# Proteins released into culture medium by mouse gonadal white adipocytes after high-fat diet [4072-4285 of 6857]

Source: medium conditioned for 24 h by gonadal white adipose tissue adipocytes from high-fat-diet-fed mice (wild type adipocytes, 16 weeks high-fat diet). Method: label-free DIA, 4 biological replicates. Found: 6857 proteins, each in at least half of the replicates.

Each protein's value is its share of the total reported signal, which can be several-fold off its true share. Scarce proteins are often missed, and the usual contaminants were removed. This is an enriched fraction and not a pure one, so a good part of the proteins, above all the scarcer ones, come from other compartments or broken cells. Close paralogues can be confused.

| gene name | protein name | amount (ppm) | usual location |
| --- | --- | --- | --- |
| Ttc14 | Tetratricopeptide repeat protein 14 | 13 |  |
| Sart1 | U4/U6.U5 tri-snRNP-associated protein 1 | 13 | nucleus |
| Tap1 | Antigen peptide transporter 1 | 13 | endoplasmic reticulum |
| Nfatc1 | Nuclear factor of activated T-cells, cytoplasmic 1 | 13 | cytoplasm and nucleus |
| Cmc2 | COX assembly mitochondrial protein 2 homolog | 13 | mitochondrion |
| Gde1 | Glycerophosphodiester phosphodiesterase 1 | 13 | cell membrane and cytoplasmic vesicle membrane |
| Vamp4 | Vesicle-associated membrane protein 4 | 13 | Golgi |
| H1-1 | Histone H1.1 | 13 | nucleus and chromosome |
| Dnmt3a | DNA (cytosine-5)-methyltransferase 3A | 13 | nucleus and chromosome |
| Fv1 | Friend virus susceptibility protein 1 | 13 |  |
| Efemp2 | EGF-containing fibulin-like extracellular matrix protein 2 | 13 | secreted and extracellular space |
| Dnajc9 | DnaJ homolog subfamily C member 9 | 13 | nucleus and cytoplasm |
| Gaa | Lysosomal alpha-glucosidase | 13 | lysosome |
| Scrn1 | Secernin-1 | 13 | cytoplasm |
| Irf5 | Interferon regulatory factor 5 | 13 | cytoplasm and nucleus |
| Tmem106a | Transmembrane protein 106A | 13 | cell membrane |
| Lrrc34 | Leucine-rich repeat-containing protein 34 | 13 | nucleus and nucleolus |
| Macrod1 | ADP-ribose glycohydrolase MACROD1 | 13 | nucleus |
| Chil3 | Chitinase-like protein 3 | 13 | secreted and rough endoplasmic reticulum lumen |
| Amacr | Alpha-methylacyl-CoA racemase | 13 | peroxisome and mitochondrion |
| Mark3 | MAP/microtubule affinity-regulating kinase 3 | 13 | cell membrane and cell projection |
| Smchd1 | Structural maintenance of chromosomes flexible hinge domain-containing protein 1 | 13 | chromosome |
| Clu | Clusterin | 13 | secreted and nucleus |
| Grwd1 | Glutamate-rich WD repeat-containing protein 1 | 13 | nucleus and nucleolus |
| Ccdc43 | Coiled-coil domain-containing protein 43 | 13 |  |
| Rab3il1 | Guanine nucleotide exchange factor for Rab-3A | 13 |  |
| Spryd7 | SPRY domain-containing protein 7 | 13 |  |
| Znrf2 | E3 ubiquitin-protein ligase ZNRF2 | 13 | endosome membrane and lysosome |
| Dock9 | Dedicator of cytokinesis protein 9 | 13 | endomembrane system |
| Recql5 | ATP-dependent DNA helicase Q5 | 13 | nucleus and nucleoplasm |
| Tradd | Tumor necrosis factor receptor type 1-associated DEATH domain protein | 13 | nucleus and cytoplasm |
| Klc3 | Kinesin light chain 3 | 13 | cytoplasm and cytoskeleton |
| Gtf2i | General transcription factor II-I | 13 | cytoplasm and nucleus |
| Islr | Immunoglobulin superfamily containing leucine-rich repeat protein | 13 | secreted |
| Ccn1 | CCN family member 1 | 13 | secreted |
| Cmtm6 | CKLF-like MARVEL transmembrane domain-containing protein 6 | 13 | cell membrane and early endosome membrane |
| Tpte | Transmembrane phosphatase with tensin homology | 13 |  |
| Map6 | Microtubule-associated protein 6 | 13 | cytoplasm and cytoskeleton |
| Qtrt1 | Queuine tRNA-ribosyltransferase catalytic subunit 1 | 13 | cytoplasm and mitochondrion |
| Ice1 | Little elongation complex subunit 1 | 13 | nucleus and cajal body |
| Cnot7 | CCR4-NOT transcription complex subunit 7 | 13 | nucleus and cytoplasm |
| Bloc1s4 | Biogenesis of lysosome-related organelles complex 1 subunit 4 | 13 | cytoplasm |
| Trim16 | Tripartite motif-containing protein 16 | 13 | cytoplasm |
| Arhgap31 | Rho GTPase-activating protein 31 | 13 | cell projection and lamellipodium |
| Mfn2 | Mitofusin-2 | 13 | mitochondrion |
| Neu1 | Sialidase-1 | 13 | lysosome and cell membrane |
| Ptprd | Receptor-type tyrosine-protein phosphatase delta | 13 | membrane |
| Sash3 | SAM and SH3 domain-containing protein 3 | 13 |  |
| Cdc23 | Cell division cycle protein 23 homolog | 13 |  |
| Igf2bp2 | Insulin-like growth factor 2 mRNA-binding protein 2 | 13 | nucleus and cytoplasm |
| 5031439G07Rik | RIKEN cDNA 5031439G07 gene | 13 |  |
| Ccdc134 | Coiled-coil domain-containing protein 134 | 13 | endoplasmic reticulum and secreted |
| Bag4 | BAG family molecular chaperone regulator 4 | 13 | cytoplasm |
| Ston2 | Stonin-2 | 13 | cytoplasm and membrane |
| Ctsf | Cathepsin F | 13 | lysosome |
| Btk | Tyrosine-protein kinase BTK | 13 | cytoplasm and cell membrane |
| Znf609 | Zinc finger protein 609 | 13 | nucleus |
| Zw10 | Centromere/kinetochore protein zw10 homolog | 13 | cytoplasm and endoplasmic reticulum |
| Hccs | Holocytochrome c-type synthase | 13 | mitochondrion and membrane |
| Dido1 | Death-inducer obliterator 1 | 13 | cytoplasm and nucleus |
| Hypk | Huntingtin-interacting protein K | 13 | nucleus and cytoplasm |
| Nfic | Nuclear factor 1 C-type | 13 | nucleus |
| Smarca4 | SWI/SNF-related matrix-associated actin-dependent regulator of chromatin subfamily A member 4 | 13 | nucleus |
| Lrch1 | Leucine-rich repeat and calponin homology domain-containing protein 1 | 13 | cytoplasm |
| Slc25a31 | ADP/ATP translocase 4 | 13 | mitochondrion and membrane |
| Trpv2 | Transient receptor potential cation channel subfamily V member 2 | 13 | cell membrane and cytoplasm |
| Inpp5k | Inositol polyphosphate 5-phosphatase K | 13 | endoplasmic reticulum and cytoplasm |
| Rps6kb2 | Ribosomal protein S6 kinase beta-2 | 13 | cytoplasm and nucleus |
| Cant1 | Soluble calcium-activated nucleotidase 1 | 13 | endoplasmic reticulum and Golgi |
| Fggy | FGGY carbohydrate kinase domain-containing protein | 13 |  |
| Mrrf | Ribosome-recycling factor, mitochondrial | 13 | mitochondrion |
| Noc4l | Nucleolar complex protein 4 homolog | 13 | nucleus and nucleolus |
| Cbfa2t3 | Protein CBFA2T3 | 13 | nucleus and nucleolus |
| Lcn2 | Neutrophil gelatinase-associated lipocalin | 13 | secreted and cytoplasmic granule lumen |
| Bloc1s5 | Biogenesis of lysosome-related organelles complex 1 subunit 5 | 13 |  |
| Nudt9 | ADP-ribose pyrophosphatase, mitochondrial | 13 | mitochondrion |
| Commd9 | COMM domain-containing protein 9 | 13 | nucleus and cytoplasmic vesicle |
| Ankrd13a | Ankyrin repeat domain-containing protein 13A | 13 | cell membrane and late endosome |
| Mlph | Melanophilin | 13 | melanosome |
| Ppp6r2 | Serine/threonine-protein phosphatase 6 regulatory subunit 2 | 13 | cytoplasm |
| Slc27a6 | Long-chain fatty acid transport protein 6 | 13 | cell membrane and sarcolemma |
| Srsf10 | Serine/arginine-rich splicing factor 10 | 13 | nucleus |
| Ptdss2 | Phosphatidylserine synthase 2 | 13 | endoplasmic reticulum and membrane |
| Trim56 | E3 ubiquitin-protein ligase TRIM56 | 13 | cytoplasm |
| 5730455P16Rik |  | 13 |  |
| Ttc1 | Tetratricopeptide repeat protein 1 | 13 |  |
| Mogat2 | 2-acylglycerol O-acyltransferase 2 | 13 | endoplasmic reticulum and cytoplasm |
| Ptgdr2 | Prostaglandin D2 receptor 2 | 13 | cell membrane |
| Fam136a | Protein FAM136A | 13 |  |
| Prpf39 | Pre-mRNA-processing factor 39 | 13 | nucleus |
| Prpf31 | U4/U6 small nuclear ribonucleoprotein Prp31 | 13 | nucleus and cajal body |
| Mrpl18 | Large ribosomal subunit protein uL18m | 13 | mitochondrion |
| Ubac1 | Ubiquitin-associated domain-containing protein 1 | 13 | cytoplasm |
| Arhgap22 | Rho GTPase-activating protein 22 | 13 | cytoplasm and nucleus |
| Rmnd5a | E3 ubiquitin-protein ligase RMND5A | 12 | nucleus and nucleoplasm |
| Meak7 | MTOR-associated protein MEAK7 | 12 | membrane and cytoplasm |
| Pkd1l2 | Polycystin-1-like protein 2 | 12 | membrane |
| Rcor1 | REST corepressor 1 | 12 | nucleus |
| Pik3cb | Phosphatidylinositol 4,5-bisphosphate 3-kinase catalytic subunit beta isoform | 12 | cytoplasm and nucleus |
| Snrpc | U1 small nuclear ribonucleoprotein C | 12 | nucleus |
| Dock7 | Dedicator of cytokinesis protein 7 | 12 | cell projection and axon |
| Rbm14 | RNA-binding protein 14 | 12 | nucleus and nucleolus |
| Ago1 | Protein argonaute-1 | 12 | cytoplasm and p-body |
| Adam9 | Disintegrin and metalloproteinase domain-containing protein 9 | 12 | cell membrane |
| Dnaaf10 | Dynein axonemal assembly factor 10 | 12 | dynein axonemal particle |
| Cachd1 | VWFA and cache domain-containing protein 1 | 12 | membrane |
| Supt4h1a | Transcription elongation factor SPT4-A | 12 | nucleus |
| Tbc1d20 | TBC1 domain family member 20 | 12 | membrane |
| Cstf3 | Cleavage stimulation factor subunit 3 | 12 | nucleus |
| Maged2 | Melanoma-associated antigen D1 | 12 |  |
| Slc24a2 | Sodium/potassium/calcium exchanger 2 | 12 | cell membrane |
| Mtus1 | Microtubule-associated tumor suppressor 1 homolog | 12 | mitochondrion and Golgi |
| Col4a4 | Collagen alpha-4(IV) chain | 12 | secreted and extracellular space |
| Galt | Galactose-1-phosphate uridylyltransferase | 12 |  |
| Rab3a | Ras-related protein Rab-3A | 12 | cytoplasm and cytosol |
| Gys2 | Glycogen [starch] synthase, liver | 12 |  |
| Gpsm3 | G-protein-signaling modulator 3 | 12 | cytoplasm |
| Degs1 | Sphingolipid delta(4)-desaturase DES1 | 12 | mitochondrion and endoplasmic reticulum |
| Robo1 | Roundabout homolog 1 | 12 | cell membrane and cell projection |
| Eif2b2 | Translation initiation factor eIF2B subunit beta | 12 | cytoplasm and cytosol |
| Phldb1 | Pleckstrin homology-like domain family B member 1 | 12 |  |
| Tnfaip2 | Tumor necrosis factor alpha-induced protein 2 | 12 |  |
| Usp25 | Ubiquitin carboxyl-terminal hydrolase 25 | 12 | cytoplasm and nucleus |
| Cdc73 | Parafibromin | 12 | nucleus |
| Borcs7 | BLOC-1-related complex subunit 7 | 12 | lysosome |
| Nelfcd | Negative elongation factor D | 12 | nucleus |
| Ktn1 | Kinectin | 12 | endoplasmic reticulum |
| Mtmr2 | Phosphatidylinositol-3,5-bisphosphate 3-phosphatase MTMR2 | 12 | cytoplasm and early endosome membrane |
| Arid1b | AT-rich interactive domain-containing protein 1B | 12 | nucleus |
| Cdkn2aipnl | CDKN2AIP N-terminal-like protein | 12 |  |
| Ate1 | Arginyl-tRNA--protein transferase 1 | 12 | nucleus and cytoplasm |
| Rnf214 | RING finger protein 214 | 12 |  |
| Prl8a2 | Decidual/trophoblast prolactin-related protein | 12 |  |
| Phyhd1 | Phytanoyl-CoA dioxygenase domain-containing protein 1 | 12 |  |
| Mief1 | Mitochondrial dynamics protein MID51 | 12 | mitochondrion |
| Tspyl3 | TSPY-like 3 | 12 |  |
| Chid1 | Chitinase domain-containing protein 1 | 12 | secreted and lysosome |
| Acbd6 | Acyl-CoA-binding domain-containing protein 6 | 12 | cytoplasm and nucleus |
| Fhip2a | FHF complex subunit HOOK interacting protein 2A | 12 |  |
| Gcc2 | GRIP and coiled-coil domain-containing protein 2 | 12 | cytoplasm and Golgi |
| Cnot9 | CCR4-NOT transcription complex subunit 9 | 12 | nucleus and cytoplasm |
| Cox19 | Cytochrome c oxidase assembly protein COX19 | 12 | cytoplasm and cytosol |
| Rab34 | Ras-related protein Rab-34 | 12 | cytoplasm and Golgi |
| Mndal | Myeloid cell nuclear differentiation antigen-like protein | 12 | nucleus |
| Phykpl | 5-phosphohydroxy-L-lysine phospho-lyase | 12 | mitochondrion |
| Adam23 | Disintegrin and metalloproteinase domain-containing protein 23 | 12 | cell membrane and secreted |
| Cd47 | Leukocyte surface antigen CD47 | 12 | cell membrane |
| Sox9 | Transcription factor SOX-9 | 12 | nucleus |
| Sprtn | DNA-dependent metalloprotease SPRTN | 12 | nucleus and chromosome |
| Ttll5 | Tubulin polyglutamylase TTLL5 | 12 | cell projection and cilium |
| Crlf2 | Cytokine receptor-like factor 2 | 12 | cell membrane and secreted |
| Hmgb3 | High mobility group protein B3 | 12 | nucleus and chromosome |
| Slc12a7 | Solute carrier family 12 member 7 | 12 | cell membrane |
| Pdk1 | [Pyruvate dehydrogenase (acetyl-transferring)] kinase isozyme 1, mitochondrial | 12 | mitochondrion |
| Abcc1 | Multidrug resistance-associated protein 1 | 12 | cell membrane and basolateral cell membrane |
| Piezo1 | Piezo-type mechanosensitive ion channel component 1 | 12 | endoplasmic reticulum and cell membrane |
| Gtf3c3 | General transcription factor IIIC, polypeptide 3 | 12 |  |
| Rbpj | Recombining binding protein suppressor of hairless | 12 | nucleus and cytoplasm |
| Prkacb | cAMP-dependent protein kinase catalytic subunit beta | 12 | cytoplasm and cell membrane |
| Rbfox2 | RNA binding protein fox-1 homolog 2 | 12 | nucleus and cytoplasm |
| Tm2d2 | TM2 domain-containing protein 2 | 12 | membrane |
| Psmg2 | Proteasome assembly chaperone 2 | 12 | nucleus |
| Rnaseh2a | Ribonuclease H2 subunit A | 12 | nucleus |
| Inpp5a | Inositol polyphosphate-5-phosphatase A | 12 | cell membrane and cell projection |
| C030006K11Rik | RIKEN cDNA C030006K11 gene | 12 |  |
| Snx16 | Sorting nexin-16 | 12 | early endosome membrane and late endosome membrane |
| Kif2a | Kinesin-like protein KIF2A | 12 | cytoplasm and cytoskeleton |
| Exosc4 | Exosome complex component RRP41 | 12 | cytoplasm and nucleus |
| Atxn3 | Ataxin-3 | 12 | nucleus and lysosome |
| Fryl | FRY like transcription coactivator | 12 |  |
| Rin3 | Ras and Rab interactor 3 | 12 | cytoplasm and cytoplasmic vesicle |
| Rrm2 | Ribonucleoside-diphosphate reductase subunit M2 | 12 | cytoplasm and nucleus |
| Nr2c2ap | Nuclear receptor 2C2-associated protein | 12 | nucleus |
| Exosc3 | Exosome complex component RRP40 | 12 | cytoplasm and nucleus |
| Atxn2 | Ataxin-2 | 12 | cytoplasm |
| Loxl2 | Lysyl oxidase homolog 2 | 12 | secreted and extracellular space |
| Mrpl19 | Large ribosomal subunit protein bL19m | 12 | mitochondrion |
| Impdh1 | Inosine-5'-monophosphate dehydrogenase 1 | 12 | cytoplasm and nucleus |
| Stub1 | E3 ubiquitin-protein ligase CHIP | 12 | cytoplasm and nucleus |
| Slc2a4 | Solute carrier family 2, facilitated glucose transporter member 4 | 12 | cell membrane and endomembrane system |
| Sin3a | Paired amphipathic helix protein Sin3a | 12 | nucleus and nucleolus |
| Washc1 | WASH complex subunit 1 | 12 | early endosome membrane and recycling endosome membrane |
| Gnpnat1 | Glucosamine 6-phosphate N-acetyltransferase | 12 | Golgi and endosome membrane |
| Heatr1 | HEAT repeat-containing protein 1 | 12 |  |
| Enpp5 | Ectonucleotide pyrophosphatase/phosphodiesterase family member 5 | 12 | secreted and membrane |
| Mapkapk2 | MAP kinase-activated protein kinase 2 | 12 | cytoplasm and nucleus |
| Dop1b | Protein DOP1B | 12 | early endosome membrane and Golgi |
| Ghr | Growth hormone receptor | 12 | cell membrane and secreted |
| Ormdl3 | ORM1-like protein 3 | 12 | endoplasmic reticulum |
| Klkb1 | Plasma kallikrein | 12 | secreted |
| Cdk5rap3 | CDK5 regulatory subunit-associated protein 3 | 12 | endoplasmic reticulum and cytoplasm |
| Gab1 | GRB2-associated-binding protein 1 | 12 |  |
| Ptpn9 | Tyrosine-protein phosphatase non-receptor type 9 | 12 | cytoplasm |
| Scarb1 | Scavenger receptor class B member 1 | 12 | cell membrane and membrane |
| Ethe1 | Persulfide dioxygenase ETHE1, mitochondrial | 12 | cytoplasm and nucleus |
| Heph | Hephaestin | 12 | basolateral cell membrane |
| Marveld1 | MARVEL domain-containing protein 1 | 12 | cell membrane and nucleus |
| Gpr107 | Protein GPR107 | 12 | cell membrane and Golgi |
| Etfrf1 | Electron transfer flavoprotein regulatory factor 1 | 12 | mitochondrion |
| Fry | Protein furry homolog | 12 | cytoplasm and cytoskeleton |
| Znf330 | Zinc finger protein 330 | 12 | nucleus and nucleolus |
| Leo1 | RNA polymerase-associated protein LEO1 | 12 | nucleus |
| Synrg | Synergin gamma | 12 | cytoplasm and cytosol |
| S1pr1 | Sphingosine 1-phosphate receptor 1 | 12 | cell membrane and endosome |
| Fmod | Fibromodulin | 12 | secreted and extracellular space |
| Pik3r4 | Phosphoinositide 3-kinase regulatory subunit 4 | 12 | late endosome and cytoplasmic vesicle |
| Tmem87b | Transmembrane protein 87B | 12 | Golgi |
| Maea | E3 ubiquitin-protein transferase MAEA | 12 | cytoplasm and nucleus |
| Irgm1 | Immunity-related GTPase family M protein 1 | 12 | Golgi and cell membrane |
| Arid1a | AT-rich interactive domain-containing protein 1A | 12 | nucleus |
| Polr3f | DNA-directed RNA polymerase III subunit RPC6 | 12 | nucleus |
| Naa20 | N-alpha-acetyltransferase 20 | 12 | cytoplasm and nucleus |
| Dnase1l1 | Deoxyribonuclease-1-like 1 | 12 | endoplasmic reticulum |
| Sumf1 | Formylglycine-generating enzyme | 12 | endoplasmic reticulum |